# SLC25A12 Calcium-binding mitochondrial carrier protein Aralar1, Macaca mulatta

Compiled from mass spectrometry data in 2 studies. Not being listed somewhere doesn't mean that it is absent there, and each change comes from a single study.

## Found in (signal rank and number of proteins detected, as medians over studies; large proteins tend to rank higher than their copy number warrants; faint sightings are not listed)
* supramarginal gyrus [rank 310 of 6200 (1 study)]
* hippocampus [rank 310 of 5800 (1 study)]
* superior temporal gyrus [rank 330 of 6000 (1 study)]
* hypothalamus [rank 340 of 6100 (1 study)]
* liver [rank 310 of 4900 (1 study)]
* heart [rank 260 of 3300 (1 study)]
* frontal pole [rank 350 of 6000 (1 study)]
* kidney [rank 400 of 5900 (1 study)]
* skeletal muscle [rank 320 of 2000 (1 study)]
* adrenal gland [rank 640 of 7100 (1 study)]
* dorsolateral prefrontal cortex [rank 250 of 1100 (1 study)]
* primary visual cortex [rank 290 of 1200 (1 study)]
* entorhinal cortex [rank 360 of 1300 (1 study)]
* pituitary gland [rank 900 of 7200 (1 study)]
* cecum [rank 1100 of 6500 (1 study)]
* duodenum [rank 1200 of 5900 (1 study)]
* facial skin [rank 950 of 3400 (1 study)]
* skin of back [rank 1200 of 5300 (1 study)]
* ileocecum [rank 1200 of 5300 (1 study)]
* stomach [rank 1400 of 6600 (1 study)]
* lung [rank 1600 of 6200 (1 study)]
* pancreas [rank 1500 of 5300 (1 study)]
* thymus [rank 1700 of 6800 (1 study)]
* fallopian tube [rank 1800 of 6400 (1 study)]
* femoral artery [rank 1300 of 3500 (1 study)]
* spleen [rank 2000 of 6400 (1 study)]
* femoral vein [rank 1500 of 3300 (1 study)]
* thyroid gland [rank 1900 of 5000 (1 study)]
* carotid artery [rank 1800 of 4500 (1 study)]
* aortic arch [rank 2000 of 4800 (1 study)]
* uterus [rank 2200 of 4800 (1 study)]
* ovary [rank 2200 of 4400 (1 study)]